# CELE_M79.2 Phospholipid/glycerol acyltransferase domain-containing protein in Caenorhabditis elegans

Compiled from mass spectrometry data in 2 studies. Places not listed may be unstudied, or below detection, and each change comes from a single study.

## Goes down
UV-B (60 mJ/cm2, 6 h) vs mock treatment, in whole L1 larvae of Caenorhabditis elegans (wild type N2): 4.3× (n=5)
UV-B (60 mJ/cm2, 6 h) vs mock treatment, in whole L1 larvae of Caenorhabditis elegans lin-52(n771) mutants: 5× (n=5)
adult day 12 vs adult day 2, both control RNAi, in whole adult Caenorhabditis elegans worms fed E. coli HT115: 2.9× (n=5)